Xenopus laevis cfl1-b (Cofilin-1-B)

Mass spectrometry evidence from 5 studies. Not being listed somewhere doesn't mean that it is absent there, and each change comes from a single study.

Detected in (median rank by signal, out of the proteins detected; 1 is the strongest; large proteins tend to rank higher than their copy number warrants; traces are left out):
- animal cap blastomeres — no. 44 of 740 (1 study)
- oocytes — no. 170 of 5100 (1 study)

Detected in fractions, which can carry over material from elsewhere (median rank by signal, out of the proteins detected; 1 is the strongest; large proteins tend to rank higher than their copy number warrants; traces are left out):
- egg extract, chromatin — no. 180 of 780 (2 studies, 88 to 270)
- egg extract, sucrose gradient fraction — no. 300 of 2000 (1 study)